## Arabidopsis thaliana COV1 Protein CONTINUOUS VASCULAR RING 1

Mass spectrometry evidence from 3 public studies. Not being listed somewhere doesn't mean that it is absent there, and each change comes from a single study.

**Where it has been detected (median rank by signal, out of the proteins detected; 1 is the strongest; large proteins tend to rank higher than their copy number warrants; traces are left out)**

* seed | no. 3500 of 7800 (1 study)
* root | no. 3000 of 4800 (1 study)

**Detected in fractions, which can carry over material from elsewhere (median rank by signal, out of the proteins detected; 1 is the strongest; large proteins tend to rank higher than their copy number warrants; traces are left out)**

* seed, monosomes | no. 850 of 6300 (1 study)